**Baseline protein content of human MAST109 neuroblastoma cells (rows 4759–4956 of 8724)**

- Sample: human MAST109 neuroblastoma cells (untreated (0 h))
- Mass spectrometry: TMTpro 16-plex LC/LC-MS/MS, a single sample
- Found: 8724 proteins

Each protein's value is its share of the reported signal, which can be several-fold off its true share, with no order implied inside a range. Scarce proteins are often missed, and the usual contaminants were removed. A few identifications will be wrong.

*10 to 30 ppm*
{"Gene": "ABCC1", "Name": "Multidrug resistance-associated protein 1"}
{"Gene": "ABL1", "Name": "Tyrosine-protein kinase ABL1"}
{"Gene": "ADAM17", "Name": "Disintegrin and metalloproteinase domain-containing protein 17"}
{"Gene": "AKAP5", "Name": "A-kinase anchor protein 5"}
{"Gene": "ANAPC1", "Name": "Anaphase-promoting complex subunit 1"}
{"Gene": "ANAPC5", "Name": "Anaphase-promoting complex subunit 5"}
{"Gene": "ANKRD30A", "Name": "Ankyrin repeat domain-containing protein 30A"}
{"Gene": "ANKRD40", "Name": "Ankyrin repeat domain-containing protein 40"}
{"Gene": "ANTXR1", "Name": "Anthrax toxin receptor 1"}
{"Gene": "AP1AR", "Name": "AP-1 complex-associated regulatory protein"}
{"Gene": "APPL2", "Name": "DCC-interacting protein 13-beta"}
{"Gene": "ARFGAP3", "Name": "ADP-ribosylation factor GTPase-activating protein 3"}
{"Gene": "ARL6IP6", "Name": "ADP-ribosylation factor-like protein 6-interacting protein 6"}
{"Gene": "ASPM", "Name": "Abnormal spindle-like microcephaly-associated protein"}
{"Gene": "ATL3", "Name": "Atlastin-3"}
{"Gene": "ATP7A", "Name": "Copper-transporting ATPase 1"}
{"Gene": "ATRIP", "Name": "ATR-interacting protein"}
{"Gene": "B3KQW3", "Name": "Glucosylceramidase"}
{"Gene": "B4DP66", "Name": "cDNA FLJ60755, highly similar to Leucine zipper putative tumor suppressor 2"}
{"Gene": "B4GALNT1", "Name": "Beta-1,4 N-acetylgalactosaminyltransferase 1"}
{"Gene": "BABAM2", "Name": "BRISC and BRCA1-A complex member 2"}
{"Gene": "BBS2", "Name": "BBSome complex member BBS2"}
{"Gene": "BRD9", "Name": "Bromodomain-containing protein 9"}
{"Gene": "BRF2", "Name": "Transcription factor IIIB 50 kDa subunit"}
{"Gene": "BRPF3", "Name": "Bromodomain and PHD finger-containing protein 3"}
{"Gene": "C12orf57", "Name": "Protein C10"}
{"Gene": "CACNB3", "Name": "Voltage-dependent L-type calcium channel subunit beta-3"}
{"Gene": "CAMK1", "Name": "Calcium/calmodulin-dependent protein kinase type 1"}
{"Gene": "CAMKK1", "Name": "Calcium/calmodulin-dependent protein kinase kinase 1"}
{"Gene": "CAPN5", "Name": "Calpain-5"}
{"Gene": "CBLB", "Name": "E3 ubiquitin-protein ligase CBL-B"}
{"Gene": "CCDC46", "Name": "CCDC46 protein"}
{"Gene": "CEP152", "Name": "Centrosomal protein of 152 kDa"}
{"Gene": "CEP192", "Name": "Centrosomal protein of 192 kDa"}
{"Gene": "CEP97", "Name": "Centrosomal protein of 97 kDa"}
{"Gene": "CFAP99", "Name": "Cilia- and flagella-associated protein 99"}
{"Gene": "CGRRF1", "Name": "Cell growth regulator with RING finger domain protein 1"}
{"Gene": "CHCHD2P9", "Name": "Putative coiled-coil-helix-coiled-coil-helix domain-containing protein CHCHD2P9, mitochondrial"}
{"Gene": "CIBAR1", "Name": "CBY1-interacting BAR domain-containing protein 1"}
{"Gene": "CLCC1", "Name": "Chloride channel CLIC-like protein 1"}
{"Gene": "CLSPN", "Name": "Claspin"}
{"Gene": "COL14A1", "Name": "Collagen alpha-1(XIV) chain"}
{"Gene": "CSRP1", "Name": "Cysteine and glycine-rich protein 1"}
{"Gene": "DIP2A", "Name": "Disco-interacting protein 2 homolog A"}
{"Gene": "DMAC2", "Name": "Distal membrane-arm assembly complex protein 2"}
{"Gene": "DMD", "Name": "Dystrophin"}
{"Gene": "DNAH17", "Name": "Dynein axonemal heavy chain 17"}
{"Gene": "DNAJC21", "Name": "DnaJ homolog subfamily C member 21"}
{"Gene": "DNAJC6", "Name": "Auxilin"}
{"Gene": "DOCK1", "Name": "Dedicator of cytokinesis protein 1"}
{"Gene": "DROSHA", "Name": "Ribonuclease 3"}
{"Gene": "DSN1", "Name": "Kinetochore-associated protein DSN1 homolog"}
{"Gene": "DUS3L", "Name": "tRNA-dihydrouridine(47) synthase [NAD(P)(+)]-like"}
{"Gene": "DYNC2I1", "Name": "Cytoplasmic dynein 2 intermediate chain 1"}
{"Gene": "E4F1", "Name": "Transcription factor E4F1"}
{"Gene": "EIF4E2", "Name": "Eukaryotic translation initiation factor 4E type 2"}
{"Gene": "ELAPOR1", "Name": "Endosome/lysosome-associated apoptosis and autophagy regulator 1"}
{"Gene": "EMC3", "Name": "ER membrane protein complex subunit 3"}
{"Gene": "EPHB3", "Name": "Ephrin type-B receptor 3"}
{"Gene": "EPS15", "Name": "Epidermal growth factor receptor substrate 15"}
{"Gene": "EXOSC8", "Name": "Exosome complex component RRP43"}
{"Gene": "EXTL2", "Name": "Exostosin-like 2"}
{"Gene": "FABP3", "Name": "Fatty acid-binding protein, heart"}
{"Gene": "FADS1", "Name": "Acyl-CoA (8-3)-desaturase"}
{"Gene": "FARS2", "Name": "Phenylalanine--tRNA ligase, mitochondrial"}
{"Gene": "FBXO38", "Name": "F-box only protein 38"}
{"Gene": "FIGNL1", "Name": "Fidgetin-like protein 1"}
{"Gene": "FOXP1", "Name": "Forkhead box protein P1"}
{"Gene": "GALNT13", "Name": "Polypeptide N-acetylgalactosaminyltransferase 13"}
{"Gene": "GBA1", "Name": "Lysosomal acid glucosylceramidase"}
{"Gene": "GEMIN8", "Name": "Gem-associated protein 8"}
{"Gene": "GMPPB", "Name": "Mannose-1-phosphate guanylyltransferase catalytic subunit beta"}
{"Gene": "GTPBP3", "Name": "5-taurinomethyluridine-[tRNA] synthase subunit GTPB3, mitochondrial"}
{"Gene": "GUCY1B1", "Name": "Guanylate cyclase soluble subunit beta-1"}
{"Gene": "HGSNAT", "Name": "Heparan-alpha-glucosaminide N-acetyltransferase"}
{"Gene": "HIRA", "Name": "Protein HIRA"}
{"Gene": "HOXC6", "Name": "Homeobox protein Hox-C6"}
{"Gene": "HPDL", "Name": "4-hydroxyphenylpyruvate dioxygenase-like protein"}
{"Gene": "INO80B", "Name": "INO80 complex subunit B"}
{"Gene": "IP6K2", "Name": "Inositol hexakisphosphate kinase 2"}
{"Gene": "IQGAP3", "Name": "Ras GTPase-activating-like protein IQGAP3"}
{"Gene": "ITFG1", "Name": "T-cell immunomodulatory protein"}
{"Gene": "ITSN2", "Name": "Intersectin-2"}
{"Gene": "JPH4", "Name": "Junctophilin-4"}
{"Gene": "KCTD15", "Name": "BTB/POZ domain-containing protein KCTD15"}
{"Gene": "LAMA2", "Name": "Laminin subunit alpha-2"}
{"Gene": "LAMP1", "Name": "Lysosome-associated membrane glycoprotein 1"}
{"Gene": "LEMD3", "Name": "Inner nuclear membrane protein Man1"}
{"Gene": "LIN54", "Name": "Protein lin-54 homolog"}
{"Gene": "MAN2B1", "Name": "Lysosomal alpha-mannosidase"}
{"Gene": "MAP3K4", "Name": "Mitogen-activated protein kinase kinase kinase 4"}
{"Gene": "MARS2", "Name": "Methionine--tRNA ligase, mitochondrial"}
{"Gene": "MBD1", "Name": "Methyl-CpG-binding domain protein 1"}
{"Gene": "MECP2", "Name": "Methyl-CpG-binding protein 2"}
{"Gene": "MED13", "Name": "Mediator of RNA polymerase II transcription subunit 13"}
{"Gene": "MED23", "Name": "Mediator of RNA polymerase II transcription subunit 23"}
{"Gene": "MED25", "Name": "Mediator of RNA polymerase II transcription subunit 25"}
{"Gene": "MIEN1", "Name": "Migration and invasion enhancer 1"}
{"Gene": "MMP2", "Name": "72 kDa type IV collagenase"}
{"Gene": "MPHOSPH10", "Name": "U3 small nucleolar ribonucleoprotein protein MPP10"}
{"Gene": "MSI1", "Name": "RNA-binding protein Musashi homolog 1"}
{"Gene": "MYH1", "Name": "Myosin-1"}
{"Gene": "NAA20", "Name": "N-alpha-acetyltransferase 20"}
{"Gene": "NAT14", "Name": "Probable N-acetyltransferase 14"}
{"Gene": "NDUFAF1", "Name": "Complex I intermediate-associated protein 30, mitochondrial"}
{"Gene": "NDUFB6", "Name": "NADH dehydrogenase [ubiquinone] 1 beta subcomplex subunit 6"}
{"Gene": "NEK1", "Name": "Serine/threonine-protein kinase Nek1"}
{"Gene": "NF2", "Name": "Merlin"}
{"Gene": "NFS1", "Name": "Cysteine desulfurase"}
{"Gene": "NPR2", "Name": "Atrial natriuretic peptide receptor 2"}
{"Gene": "NRGN", "Name": "Neurogranin"}
{"Gene": "NSMCE4A", "Name": "Non-structural maintenance of chromosomes element 4 homolog A"}
{"Gene": "NUDT16L1", "Name": "Tudor-interacting repair regulator protein"}
{"Gene": "NUDT19", "Name": "Acyl-coenzyme A diphosphatase NUDT19"}
{"Gene": "NUMB", "Name": "Protein numb homolog"}
{"Gene": "PALS1", "Name": "Protein PALS1"}
{"Gene": "PAPSS2", "Name": "Bifunctional 3'-phosphoadenosine 5'-phosphosulfate synthase 2"}
{"Gene": "PCGF6", "Name": "Polycomb group RING finger protein 6"}
{"Gene": "PDLIM4", "Name": "PDZ and LIM domain protein 4"}
{"Gene": "PDSS1", "Name": "All trans-polyprenyl-diphosphate synthase PDSS1"}
{"Gene": "PELP1_4607390_429aa", "Name": ""}
{"Gene": "PFKFB2", "Name": "6-phosphofructo-2-kinase/fructose-2,6-bisphosphatase 2"}
{"Gene": "PHF20", "Name": "PHD finger protein 20"}
{"Gene": "PIP5K1A", "Name": "Phosphatidylinositol 4-phosphate 5-kinase type-1 alpha"}
{"Gene": "PLBD2", "Name": "Putative phospholipase B-like 2"}
{"Gene": "PLS3", "Name": "Plastin-3"}
{"Gene": "PMM1", "Name": "Phosphomannomutase 1"}
{"Gene": "POLB", "Name": "DNA polymerase beta"}
{"Gene": "POLQ", "Name": "DNA polymerase theta"}
{"Gene": "POLR1B", "Name": "DNA-directed RNA polymerase I subunit RPA2"}
{"Gene": "POLR3C", "Name": "DNA-directed RNA polymerase III subunit RPC3"}
{"Gene": "POT1", "Name": "Protection of telomeres protein 1"}
{"Gene": "PPIP5K1", "Name": "Inositol hexakisphosphate and diphosphoinositol-pentakisphosphate kinase 1"}
{"Gene": "PTCD1", "Name": "Pentatricopeptide repeat-containing protein 1, mitochondrial"}
{"Gene": "PTGR2", "Name": "Prostaglandin reductase 2"}
{"Gene": "PTPMT1", "Name": "Phosphatidylglycerophosphatase and protein-tyrosine phosphatase 1"}
{"Gene": "PWWP3A", "Name": "PWWP domain-containing DNA repair factor 3A"}
{"Gene": "Q6ZVB1", "Name": "cDNA FLJ42804 fis, clone BRCAN2002856, highly similar to AMYLOID BETA A4 PROTEIN-BINDING FAMILY A MEMBER 2"}
{"Gene": "Q8IWI5", "Name": "Similar to intersectin 2"}
{"Gene": "RABGEF1", "Name": "Rab5 GDP/GTP exchange factor"}
{"Gene": "RABGGTB", "Name": "Geranylgeranyl transferase type-2 subunit beta"}
{"Gene": "RALGAPA1", "Name": "Ral GTPase-activating protein subunit alpha-1"}
{"Gene": "RASA2", "Name": "Ras GTPase-activating protein 2"}
{"Gene": "RDH13", "Name": "Retinol dehydrogenase 13"}
{"Gene": "RFT1", "Name": "Man(5)GlcNAc(2)-PP-dolichol translocation protein RFT1"}
{"Gene": "RIC8B", "Name": "Chaperone Ric-8B"}
{"Gene": "RIMOC1", "Name": "RAB7A-interacting MON1-CCZ1 complex subunit 1"}
{"Gene": "RNASEH1", "Name": "Ribonuclease H1"}
{"Gene": "RPAP1", "Name": "RNA polymerase II-associated protein 1"}
{"Gene": "RPUSD2", "Name": "Pseudouridylate synthase RPUSD2"}
{"Gene": "RPUSD3", "Name": "Mitochondrial mRNA pseudouridine synthase RPUSD3"}
{"Gene": "RUNDC3A", "Name": "RUN domain-containing protein 3A"}
{"Gene": "RUSF1", "Name": "RUS family member 1"}
{"Gene": "SASS6", "Name": "Spindle assembly abnormal protein 6 homolog"}
{"Gene": "SBNO2", "Name": "Protein strawberry notch homolog 2"}
{"Gene": "SDHA", "Name": "Succinate dehydrogenase [ubiquinone] flavoprotein subunit, mitochondrial"}
{"Gene": "SERPINB6", "Name": "Serpin B6"}
{"Gene": "SF3A3", "Name": "Splicing factor 3A subunit 3"}
{"Gene": "SLC12A4", "Name": "Solute carrier family 12 member 4"}
{"Gene": "SLC25A26", "Name": "Mitochondrial S-adenosylmethionine carrier protein"}
{"Gene": "SLC38A1", "Name": "Sodium-coupled neutral amino acid symporter 1"}
{"Gene": "SLC5A6", "Name": "Sodium-dependent multivitamin transporter"}
{"Gene": "SMARCAL1", "Name": "SWI/SNF-related matrix-associated actin-dependent regulator of chromatin subfamily A-like protein 1"}
{"Gene": "SMURF2", "Name": "E3 ubiquitin-protein ligase SMURF2"}
{"Gene": "SNAP47", "Name": "Synaptosomal-associated protein 47"}
{"Gene": "SNTB1", "Name": "Beta-1-syntrophin"}
{"Gene": "SNX7", "Name": "Sorting nexin-7"}
{"Gene": "SOX9", "Name": "Transcription factor SOX-9"}
{"Gene": "SPG11", "Name": "Spatacsin"}
{"Gene": "SPRTN", "Name": "DNA-dependent metalloprotease SPRTN"}
{"Gene": "STK16", "Name": "Serine/threonine-protein kinase 16"}
{"Gene": "STK4", "Name": "Serine/threonine-protein kinase 4"}
{"Gene": "SUPT7L", "Name": "STAGA complex 65 subunit gamma"}
{"Gene": "SUPV3L1", "Name": "ATP-dependent RNA helicase SUPV3L1, mitochondrial"}
{"Gene": "SURF4", "Name": "Surfeit locus protein 4"}
{"Gene": "TBC1D8", "Name": "TBC1 domain family member 8"}
{"Gene": "THG1L", "Name": "Probable tRNA(His) guanylyltransferase"}
{"Gene": "THOC3", "Name": "THO complex subunit 3"}
{"Gene": "TIA1", "Name": "Cytotoxic granule associated RNA binding protein TIA1"}
{"Gene": "TMCO1", "Name": "Calcium load-activated calcium channel"}
{"Gene": "TMEM126A", "Name": "Transmembrane protein 126A"}
{"Gene": "TMEM41A", "Name": "Transmembrane protein 41A"}
{"Gene": "TNK1", "Name": "Non-receptor tyrosine-protein kinase TNK1"}
{"Gene": "TOP3A", "Name": "DNA topoisomerase 3-alpha"}
{"Gene": "TOP3B", "Name": "DNA topoisomerase 3-beta-1"}
{"Gene": "TP53", "Name": "Cellular tumor antigen p53"}
{"Gene": "TWF2", "Name": "Twinfilin-2"}
{"Gene": "UBE2Z", "Name": "Ubiquitin-conjugating enzyme E2 Z"}
{"Gene": "UBXN4", "Name": "UBX domain-containing protein 4"}
{"Gene": "WDR11", "Name": "WD repeat-containing protein 11"}
{"Gene": "WDR19", "Name": "WD repeat-containing protein 19"}
{"Gene": "WIPF1", "Name": "WAS/WASL-interacting protein family member 1"}
{"Gene": "ZBED5", "Name": "Zinc finger BED domain-containing protein 5"}
{"Gene": "ZBTB10", "Name": "Zinc finger and BTB domain-containing protein 10"}
{"Gene": "ZBTB11", "Name": "Zinc finger and BTB domain-containing protein 11"}
{"Gene": "ZC3H7A", "Name": "Zinc finger CCCH domain-containing protein 7A"}
{"Gene": "ZDHHC17", "Name": "Palmitoyltransferase ZDHHC17"}
{"Gene": "ZNF579", "Name": "Zinc finger protein 579"}